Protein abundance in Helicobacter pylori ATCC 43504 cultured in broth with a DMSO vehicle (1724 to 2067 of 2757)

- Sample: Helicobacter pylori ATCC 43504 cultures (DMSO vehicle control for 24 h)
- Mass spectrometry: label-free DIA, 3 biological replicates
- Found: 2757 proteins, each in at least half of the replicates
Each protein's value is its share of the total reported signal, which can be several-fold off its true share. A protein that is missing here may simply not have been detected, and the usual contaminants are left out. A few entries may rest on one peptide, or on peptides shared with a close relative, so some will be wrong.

Gene name	Protein	Share (ppm)
EPC73_03845	TIGR00366 family protein	21
EPC81_07545	MFS transporter	21
gspA_1	General stress protein A	21
ECC19_00705	Molybdopterin molybdenumtransferase	21
BGL68_03790	Outer membrane beta-barrel protein HofG	21
era	GTPase Era	21
mmpA	Zinc metalloprotease	20
HPSA50_0966	Molybdenum cofactor synthesis domain protein	20
C2R76_02780	TolC family protein	20
HPSA50_0941	Substrate binding domain of ABC-type glycine betaine transport system family protein	20
HPAG1_0878	Hydrogenase expression/formation protein HypD	20
B0X58_00815	Cystathionine gamma-synthase	20
B0X31_07955	Lipoprotein	20
C2R72_05495	Peptidase M16	20
BB388_02325	2,3,4,5-tetrahydropyridine-2,6-carboxylate N-succinyltransferase	20
flgD	Basal-body rod modification protein FlgD	20
AA973_04940	2-ketoisovalerate ferredoxin oxidoreductase	20
aspA	Aspartate ammonia-lyase	20
HP0528	Cag pathogenicity island protein	20
BZK19_06610	Lysine transporter	20
HMPREF1401_01123	Diaminopimelate decarboxylase	19
DD776_03555	Uncharacterized protein	19
yccM	Electron transport protein YccM	19
EPC73_01020	Integral membrane protein	19
DB721_06715	Anthranilate synthase component 1	19
EDB75_06420	Cation:proton antiporter	19
HMPREF1399_00087	Uncharacterized protein	19
ispH	4-hydroxy-3-methylbut-2-enyl diphosphate reductase	19
dpnA_1	Methyltransferase	19
AA977_01705	Membrane protein	19
vacA	Vacuolating cytotoxin autotransporter	19
HPATCC43504_00458	DnaJ domain protein	19
HPATCC43504_00709	Sodium:calcium antiporter	19
miaA	tRNA dimethylallyltransferase	19
HPHPH6_1735	Fibronectin/fibrinogen-binding protein	19
HPATCC43504_00962	NYN domain protein	19
HMPREF0462_0745	TonB-dependent receptor plug domain protein	19
N402_00560	Membrane protein	19
hsdR_3	Type I restriction enzyme EcoR124II R protein	19
B0X44_04310	Uncharacterized protein	19
ubiE	Demethylmenaquinone methyltransferase	19
pdxA	4-hydroxythreonine-4-phosphate dehydrogenase	19
HPHPH6_1279	Laminin subunit alpha-2	18
C2R72_05600	TonB-dependent receptor	18
copA_1	Copper-exporting P-type ATPase A	18
HPHPH24_1324	PZ11b	18
HPATCC43504_00361	Tetratricopeptide repeat protein	18
HPSA_03485	ATP-binding protein	18
F7220_04100	histidine kinase	18
C2R69_02260	Outer membrane protein	18
HPATCC43504_00244	HNH domain-containing protein	18
D8X81_07430	Thioredoxin	18
rpoN	RNA polymerase sigma-54 factor	18
HPNQ4200_1660	Uncharacterized protein	18
BB388_06355	VTT domain-containing protein	18
rpsB	Small ribosomal subunit protein uS2	18
dnaK	Chaperone protein DnaK	18
priA	Primosomal protein N'	18
C2R55_04925	Uncharacterized protein	18
EPC76_03875	Type I restriction enzyme endonuclease subunit	17
fliD	Flagellar hook-associated protein 2	17
holA	DNA polymerase III subunit delta	17
F7219_04745	Glycosyltransferase family 8 protein	17
NY40_1088	Type II restriction endonuclease	17
EPC84_01310	ABC transporter ATP-binding protein	17
HPATCC43504_01097	Phosphate acetyltransferase	17
EC594_04840	Small ribosomal subunit protein bS1	17
cag14	Cag pathogenicity island protein 14	17
flgS	Sensor histidine kinase FlgS	17
mobA	Probable molybdenum cofactor guanylyltransferase	17
deoB	Phosphopentomutase	17
HPATCC43504_01349	Metalloendopeptidase related membrane protein	17
N871_07215	Membrane protein	17
B0X58_02255	P-type DNA transfer ATPase VirB11	17
EC527_02745	Pseudouridine synthase	17
6_28C_ICEHptfs4b_13	PZ8b	17
fliI	EscN/YscN/HrcN family type III secretion system ATPase	17
B0X60_02480	site-specific DNA-methyltransferase (adenine-specific)	17
F7200_00045	Polyisoprenoid-binding protein	17
HPSJM_03860	5-formyltetrahydrofolate cyclo-ligase	17
HMPREF0462_0593	ThiF family protein	17
HPG27_1219	Paralysed flagella protein	17
HPSH_00970	UPF0114 protein HPSH_00970	17
BGL64_07055	DUF374 domain-containing protein	17
HPATCC43504_00803	Helicobacter outer membrane protein	17
N402_02985	Uncharacterized protein	17
EGW01_00745	site-specific DNA-methyltransferase (adenine-specific)	17
NCTC13345_01092	Metalloendopeptidase related membrane protein	17
mutY	Adenine DNA glycosylase	17
nuoL	NADH-quinone oxidoreductase subunit L	17
menG	Demethylmenaquinone methyltransferase	17
bcgIA	site-specific DNA-methyltransferase (adenine-specific)	17
EDB76_02375	Tumor necrosis factor alpha-inducing protein	16
EC553_02320	YkgJ family cysteine cluster protein	16
N199_04200	Ferritin	16
F7218_04715	UPF0102 protein F7218_04715	16
AM496_07675	DUF4435 domain-containing protein	16
nikR	Putative nickel-responsive regulator	16
holB	DNA polymerase III subunit delta	16
C2R66_02065	ABC transporter permease	16
L935_02040	histidine kinase	16
xseA	Exodeoxyribonuclease 7 large subunit	16
RGC63_04595	M23 family metallopeptidase	16
csd	Cysteine desulfurase	16
HPAKL86_03820	Hof family outer membrane protein	16
B0X64_06000	Sodium:calcium antiporter	16
EC527_00670	Methyltransferase	16
HPSJM_00960	Cytosine-specific methyltransferase	16
NY40_1488	Family 25 glycosyl transferase	16
HPATCC43504_01334	O-Antigen ligase	16
BB425_04230	Phosphoribosyltransferase	16
HPATCC43504_01533	Uncharacterized protein	16
salL	Adenosyl-chloride synthase	16
cmoA	Carboxy-S-adenosyl-L-methionine synthase	16
mepM_1	Murein DD-endopeptidase MepM	16
HPPC_03400	Lipopolysaccharide biosynthesis protein wbpB	16
rpsA	Small ribosomal subunit protein bS1	16
EDC85_01530	Acetone carboxylase subunit alpha	15
DD751_02845	Glutamate dehydrogenase	15
BB432_03925	Cytochrome C biogenesis protein	15
P741_003660	Menaquinone biosynthesis decarboxylase	15
NY40_0060	Integral membrane protein	15
BB399_06910	Peptidase S41	15
N409_01915	Phosphatidylglycerol lysyltransferase C-terminal domain-containing protein	15
cca	CCA-adding enzyme	15
AA977_00155	DUF1523 family protein	15
HPATCC43504_01126	Acetyltransferase (GNAT) family protein	15
BZK24_02810	Signal-transducing protein, histidine kinase	15
HPAG1_1436	Flagella basal body P-ring formation protein FlgA	15
EGV99_04310	Amino acid ABC transporter ATP-binding protein	15
lepB	Signal peptidase I	15
BIZ48_01345	Outer membrane beta-barrel protein	15
B0X40_03800	Zinc/iron-chelating domain-containing protein	15
lptA	Lipopolysaccharide transport periplasmic protein LptA	15
hbpA	Heme-binding protein A	15
NCTC13338_01144	Exonuclease	15
mboIIM_2	site-specific DNA-methyltransferase (adenine-specific)	15
EC543_04790	HAD family hydrolase	14
murI	Glutamate racemase	14
HPATCC43504_00573	Uroporphyrinogen-III synthase	14
EDB76_07815	Lipoprotein	14
L934_06665	Type I restriction enzyme endonuclease subunit	14
N409_07020	Catalase	14
amiC	N-acetylmuramoyl-L-alanine amidase	14
AA973_04025	Vacuolating cytotoxin autotransporter	14
L933_05145	Uncharacterized protein	14
D8X81_05475	Two-component sensor histidine kinase	14
recJ	Single-stranded-DNA-specific exonuclease RecJ	14
HPHPH3_1072	Putative helicase/DNA methylase domain protein	14
rnr	Ribonuclease R	14
NY40_1018	Outer membrane protein	14
rluC_1	Pseudouridine synthase	14
HMPREF1401_01705	Ser/Thr phosphatase family protein	14
B0X52_07400	Methyltransferase	14
I6944_06290	Ferrochelatase	14
eptA	Phosphoethanolamine--lipid A transferase EptA	14
B0X55_05120	Chaperone protein ClpB	14
babA	Hop family adhesin BabA	14
ruvC	Crossover junction endodeoxyribonuclease RuvC	14
EPC84_03065	Uroporphyrinogen-III synthase	14
HPAKL86_06940	Ferrodoxin-like protein	14
HPAG1_1177	Conserved hypothetical integral membrane protein	14
B0X31_02615	NADH dehydrogenase	14
HPHPH34_0649	Base-induced polyisoprenoid-binding periplasmic protein	14
dnaJ	Chaperone protein DnaJ	14
cagL	Cytotoxic-associated protein L	14
HPHPP11B_0829	ResB-like family protein	14
yfiC	tRNA1(Val) (Adenine(37)-N6)-methyltransferase	14
HPATCC43504_00871	Uncharacterized protein	14
D8X81_08070	3'-5' exonuclease	14
neuA2	CMP-N-Acetylneuraminate cytidylyltransferase	14
HPAKL86_02670	TMEM205-like domain-containing protein	14
HPATCC43504_00518	Uncharacterized protein	14
C2R88_07650	Zinc ABC transporter substrate-binding protein	14
hp519	beta-lactamase	13
BB395_00465	Molybdenum cofactor biosynthesis protein MoaE	13
BZK24_00230	Recombinase RarA	13
GZ76_05475	PP0621 family protein	13
HPSNT_01940	Transketolase	13
B0X55_00875	CMP-N-acetylneuraminic acid synthetase	13
B0X58_04705	Damage-inducible protein CinA	13
ECC34_02850	site-specific DNA-methyltransferase (adenine-specific)	13
N409_08310	DNA polymerase III subunit alpha	13
topA	DNA topoisomerase 1	13
AA973_00480	Competence protein	13
clsA	Major cardiolipin synthase ClsA	13
DD751_04165	Acetone carboxylase subunit beta	13
NCTC12823_00918	Outer membrane protein	13
EC574_04270	Cag pathogenicity island protein	13
hcpA	Beta-lactamase	13
C2R50_04985	Outer membrane protein	13
HPATCC43504_00430	ATP-binding protein	13
HPAKL86_04260	SurA N-terminal domain-containing protein	13
NY40_1191	Cag island protein, DNA transfer protein	13
opuCC	Glycine betaine/carnitine/choline-bindingprotein OpuCC	13
B0X61_04775	N-acetylmuramoyl-L-alanine amidase	13
prmC	peptide chain release factor N(5)-glutamine methyltransferase	12
HPAG1_0235	UPF0323 lipoprotein HPAG1_0235	12
EPC73_02965	Thiamine pyrophosphokinase	12
HELPY_0020	Phosphoethanolamine--lipid A transferase EptA	12
thiE	Thiamine-phosphate synthase	12
BZK24_07875	Methyl-accepting chemotaxis protein	12
C2R72_00565	DUF2393 domain-containing protein	12
HPATCC43504_00213	Lipoprotein	12
lnt	Apolipoprotein N-acyltransferase	12
L931_07230	L-lactate permease	12
hcpC	Beta-lactamase	12
L931_00660	L-glutamate gamma-semialdehyde dehydrogenase	12
B0X54_07025	Uncharacterized protein	12
AM496_07695	Purine nucleoside phosphorylase	12
HPATCC43504_00857	Tetratricopeptide repeat protein	12
L931_05010	Fis family transcriptional regulator	12
EDB76_04905	Competence protein	12
BB388_02130	type I site-specific deoxyribonuclease	12
HG562_07375	YigZ family protein	12
DD775_02255	Sodium:calcium antiporter	12
EGW01_00405	Outer membrane beta-barrel protein	12
EC543_00355	Restriction endonuclease	12
HPSA50_0596	OmpA family protein	12
queE	7-carboxy-7-deazaguanine synthase	12
argS	Arginine--tRNA ligase	12
NY40_0772	Septum formation initiator	12
BGL75_01750	Lipoprotein	11
lysA_2	Diaminopimelate decarboxylase	11
lysA	Diaminopimelate decarboxylase	11
infA	Translation initiation factor IF-1	11
HPATCC43504_01416	CMP-N-acetylneuraminic acid synthetase	11
DD775_02705	DUF874 family protein	11
DDP42_05585	protein adenylyltransferase	11
BB413_03665	Uncharacterized protein	11
F7204_00350	Outer membrane protein	11
HPHPP23_1033	Family 4 uracil-DNA glycosylase	11
mltG	Endolytic murein transglycosylase	11
RGC48_06140	Uracil-DNA glycosylase family protein	11
AA977_01115	Probable membrane transporter protein	11
EPC73_08050	Uncharacterized protein	11
hsdM1	site-specific DNA-methyltransferase (adenine-specific)	11
C2R60_04265	Mechanosensitive ion channel protein	11
N207_06595	Outer membrane protein	11
dcd	dCTP deaminase	11
bioD	Dethiobiotin synthase	11
EC518_11395	Isoleucine--tRNA ligase	11
HPHPP15_0690	Putative N-carbomoyl-D-amino acid amidohydrolase	11
OUK_1654	Uncharacterized protein	11
cagW	Cag pathogenicity island VirB6 family T4SS protein CagW	11
B0X52_05545	Lipoprotein	11
C2R66_02630	Hydrolase TatD	11
C2R92_03455	Fibronectin-binding domain-containing protein	11
HG562_00495	Cache domain-containing protein	11
C2R55_06580	Acetolactate synthase	11
HPATCC43504_01525	1-acyl-sn-glycerol-3-phosphate acyltransferase	11
tsaD	tRNA N6-adenosine threonylcarbamoyltransferase	11
yejB	Inner membrane ABC transporter permease proteinYejB	10
HPATCC43504_00541	Biotin biosynthesis protein BioC	10
KHP_0255	Secreted protein	10
potA	Spermidine/putrescine import ATP-binding proteinPotA	10
htpX	Protease HtpX homolog	10
K750_07075	Membrane protein	10
gltS	Sodium/glutamate symporter	10
hybD	HyaD/HybD family hydrogenase maturation endopeptidase	10
hemH	Ferrochelatase	10
HG562_02520	Glycosyltransferase family 9 protein	10
ATCC43526_ICEHptfs3_09	Uncharacterized protein	10
penA	Penicillin-binding protein 2	9.9
L930_00710	Ribosomal protein	9.9
NCTC12823_01522	Adenine-specific DNA methylase	9.9
HPATCC43504_00218	Helicobacter outer membrane protein	9.9
L933_07880	Branched-chain amino acid aminotransferase	9.9
EGV97_09655	Aldo/keto reductase	9.8
gap	Glyceraldehyde-3-phosphate dehydrogenase	9.8
msrA	peptide-methionine (R)-S-oxide reductase	9.8
N199_01045	Preprotein translocase subunit SecD	9.8
HPK21_00837	Rod shape-determining protein MreC	9.7
HPPC18_01435	Pimelyl-ACP methyl ester esterase BioV	9.7
C2R88_05750	Membrane protein	9.7
N199_06290	Uroporphyrinogen-III synthase	9.7
HPSA_07990	Cell division protein FtsI	9.7
EC565_05330	SDR family oxidoreductase	9.6
oorC	2-oxoglutarate:acceptor oxidoreductase	9.6
EC518_07735	Tumor necrosis factor alpha-inducing protein	9.5
EC517_06095	Lipoprotein	9.5
OUM_0823	site-specific DNA-methyltransferase (adenine-specific)	9.5
NY40_1053	5'-3' exonuclease	9.5
nhaA	Na(+)/H(+) antiporter NhaA	9.4
pseC	UDP-4-amino-4,6-dideoxy-N-acetyl-beta-L-altrosamine transaminase	9.4
HPATCC43504_00367	Peptidase	9.3
cagD	Cag pathogenicity island protein D	9.3
ribF	Riboflavin biosynthesis protein	9.3
hypD	Hydrogenase isoenzymes formation protein HypD	9.3
acnB	Aconitate hydratase B	9.2
HPATCC43504_01565	Glycosyl transferase family 8	9.2
AM496_04755	ABC transporter permease	9.2
EC518_14020	DNA-directed RNA polymerase subunit	9.2
BW246_09120	SabA N-terminal extracellular adhesion domain-containing protein	9.1
HPSNT_07560	Exodeoxyribonuclease III	9.1
N199_00175	Helicase	9.1
ECC34_05140	Hemolysin	9.1
HMPREF1421_00560	Periplasmic protein	9
trmD	tRNA (guanine-N(1)-)-methyltransferase	9
B0X29_04230	Oxidoreductase	8.9
vacA_1	Vacuolating cytotoxin autotransporter	8.8
EC578_00765	LPS export ABC transporter periplasmic protein LptC	8.8
trpGD	Anthranilate phosphoribosyltransferase	8.8
N203_02840	Nucleoid-associated protein N203_02840	8.8
EC574_01600	DUF1104 domain-containing protein	8.7
N199_03510	LlaJI restriction endonuclease	8.7
N199_02870	Peptide ABC transporter substrate-binding protein	8.7
truA	tRNA pseudouridine synthase A	8.7
EPC72_03640	Outer membrane protein	8.7
BGL68_06835	Sodium:proton antiporter	8.7
C2R72_02270	Adhesin	8.6
AM496_02960	Ribonucleoside-diphosphate reductase subunit beta	8.6
mepM_2	Murein DD-endopeptidase MepM	8.5
EC590_06090	LPS-assembly protein LptD	8.4
yqgF	Putative pre-16S rRNA nuclease	8.4
homC	Outer membrane protein C	8.4
P741_000200	Nucleotidyl transferase AbiEii/AbiGii toxin family protein	8.4
hsdR3	Type I restriction enzyme endonuclease subunit	8.4
galE	UDP-glucose 4-epimerase	8.4
K750_02655	Membrane protein	8.4
HG562_05670	NAD(P)/FAD-dependent oxidoreductase	8.3
bcgIB	Restriction enzyme BgcI subunit beta	8.3
HPATCC43504_00774	Phosphoglycerol transferase I	8.3
HPATCC43504_00987	Type-1 restriction enzyme specificityprotein MPN_089	8.3
infC	Translation initiation factor IF-3	8.3
N403_02165	site-specific DNA-methyltransferase (adenine-specific)	8.3
EC527_06640	Uncharacterized protein	8.3
pldA	Phosphatidylcholine 1-acylhydrolase	8.2
ACM37_03640	Permease	8.2
HPHPP1_0158	Peptidase M23 family protein	8.2
HPSNT_03830	HIT family protein	8.2
N871_05400	Metalloendopeptidase related membrane protein	8.2
F7220_01845	thioredoxin-dependent peroxiredoxin	8.2
HPATCC43504_01486	Methyltransferase	8.1
HPATCC43504_01381	Outer membrane protein	8.1
HPSNT_04530	Iron-regulated outer membrane protein	8.1
NCTC13094_01163	Dihydroneopterin aldolase	8
C2R50_04075	SabA N-terminal extracellular adhesion domain-containing protein	8
HPATCC43504_00861	UPF0763 protein HPATCC43504_00861	8
NY40_0877	Oligopeptide permease integral membrane protein	8
EPC76_06845	RNA pseudouridylate synthase	7.9
HPP12_1578	Ubiquinol-cytochrome c chaperone domain-containing protein	7.8
N403_03125	Chemotaxis protein CheY	7.8
dld	D-lactate dehydrogenase (cytochrome)	7.8